**Mark4 MAP/microtubule affinity-regulating kinase 4, Mus musculus**

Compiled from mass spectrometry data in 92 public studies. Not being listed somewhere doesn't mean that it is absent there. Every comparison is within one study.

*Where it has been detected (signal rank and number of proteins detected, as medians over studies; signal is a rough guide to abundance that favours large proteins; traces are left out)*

  cultured hippocampal neurons  rank 1300 of 4400 (1 study)
  thalamus  rank 1900 of 8800 (1 study)
  Purkinje cells  rank 1500 of 2600 (1 study)
  cerebral cortex  rank 2500 of 6600 (7 studies, 2100 to 4200)
  striatum  rank 2600 of 6500 (5 studies, 2300 to 3100)
  primary neurons  rank 3200 of 9200 (1 study)
  hippocampus  rank 2400 of 5300 (24 studies, middle half 2100 to 2900)
  prefrontal cortex  rank 2500 of 5600 (4 studies, 2300 to 3600)
  retina  rank 2900 of 7300 (1 study)
  hippocampal neurons  rank 3200 of 7300 (2 studies, 3100 to 3400)
  testis  rank 3600 of 8900 (2 studies, 2600 to 4600)
  hypothalamus  rank 3200 of 7100 (3 studies, 3100 to 4300)
  brain  rank 3000 of 6000 (26 studies, middle half 2100 to 3300)
  Hepa 1-6 cells  rank 3800 of 7800 (1 study)
  cortical neurons (Mus musculus with West Nile virus)  rank 3300 of 4800 (1 study)
  liver  rank 4900 of 11000 (1 study)
  dorsal root ganglion  rank 4500 of 8800 (2 studies, 3400 to 5500)
  cortical neurons  rank 3800 of 6500 (4 studies, 2000 to 4200)
  kidney  rank 5100 of 11000 (1 study)
  cerebellum  rank 4100 of 6600 (3 studies, 3500 to 4600)
  hematopoietic progenitor cells  rank 4400 of 6600 (1 study)
  glomeruli  rank 5400 of 9700 (1 study)
  kidney glomerulus  rank 5500 of 8800 (1 study)

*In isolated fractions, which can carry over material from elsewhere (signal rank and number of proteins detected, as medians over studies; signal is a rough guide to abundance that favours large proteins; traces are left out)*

  cerebral cortex, synaptoneurosomes  rank 2000 of 8600 (1 study)
  striatum, synaptosomes  rank 2200 of 7800 (1 study)

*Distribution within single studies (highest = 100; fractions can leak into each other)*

  brain 100, liver 28, kidney 26
  dorsal root ganglion 100, dorsal spinal cord 83, paw skin 41, sciatic nerve 30
  hippocampus 100, frontal cortex 91, septum 86, striatum 83, down to cerebellum 40

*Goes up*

  GATA-2 -77 enhancer mutant vs wild type — FACS-sorted blood progenitor cells from mice — 1.7-fold (n=3)

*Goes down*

  CYLD-deficient vs wild-type, day 3 of reprogramming — mouse embryonic fibroblasts and early iPSC colonies during reprogramming with Yamanaka factors — 1.5-fold (n=3)
  CYLD-deficient vs wild-type, day 4 of reprogramming — mouse embryonic fibroblasts and early iPSC colonies during reprogramming with Yamanaka factors — 2.2-fold (n=3)
  4 weeks vs 1 week of age — spleen of C57BL/6J mice — 1.6-fold (n=10)

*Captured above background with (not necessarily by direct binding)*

  β4-mCherry pull-down vs mCherry alone — anti-mCherry immunoprecipitates from lentivirally transduced primary cortical neurons of mouse embryos cultured in vitro — quantified only in β4 bait (n=4)
  β17-mCherry pull-down vs mCherry alone — anti-mCherry immunoprecipitates from lentivirally transduced primary cortical neurons of mouse embryos cultured in vitro — quantified only in β17 bait (n=4)
  β23-mCherry pull-down vs mCherry alone — anti-mCherry immunoprecipitates from lentivirally transduced primary cortical neurons of mouse embryos cultured in vitro — quantified only in β23 bait (n=4)
  PSD95 intrabody-TurboID vs control TurboID, AppNL-G-F mice, 1 month — biotinylated proteins captured from hippocampal CA1 pyramidal neurons of mice — 3-fold (n=4)
  PSD95-TurboID in stratum oriens vs control TurboID — biotinylated proteins captured from hippocampal CA1 of mice — 2.5-fold (n=4)
  PSD95-TurboID in stratum radiatum vs control TurboID — biotinylated proteins captured from hippocampal CA1 of mice — 3-fold (n=4)

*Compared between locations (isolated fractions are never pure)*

  cerebellum vs frontal cortex — Mus musculus — 2.2-fold lower (n=8)
  kidney vs brain — Mus musculus — 3.9-fold lower (n=2)
  liver vs brain — Mus musculus — 3.7-fold lower (n=2)

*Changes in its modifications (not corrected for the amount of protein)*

  S26 phosphorylation (Q8CIP4): 32 °C vs 37 °C, both in 350 mOsm/l medium — quiescent primary lung fibroblasts from mice, grown to confluence in culture — 1.7-fold higher (n=2)
  S423 phosphorylation (Q8CIP4): ruxolitinib and EPO vs EPO alone, wild-type JAK2 — mouse Ba/F3 pro-B cells expressing JAK2 — 3.1-fold lower (n=4)
  S423 phosphorylation (Q8CIP4): Ybx1 shRNA knockdown vs non-targeting shRNA — mouse Ba/F3 pro-B cells expressing JAK2 V617F — 1.6-fold lower (n=4)
  S423 phosphorylation (Q8CIP4): 450 mOsm/l medium vs 350 mOsm/l control, both at 37 °C — quiescent primary lung fibroblasts from mice, grown to confluence in culture — 1.4-fold higher (n=2)
  S438 phosphorylation (Q8CIP4): high KCl (56 mM, 5 min) vs low KCl (5.6 mM, 5 min) — cultured hippocampal neurons from mouse embryos (DIV21) — 1.3-fold lower (n=4)
  S438 phosphorylation (Q8CIP4): pilocarpine-induced status epilepticus vs mock treatment, both 4 h after, diazepam given to both — hippocampus of adult male C57BL/6N mice — 1.3-fold lower (n=4)
  S438 phosphorylation (Q8CIP4): 32 °C vs 37 °C, both in 350 mOsm/l medium — quiescent primary lung fibroblasts from mice, grown to confluence in culture — 1.4-fold higher (n=2)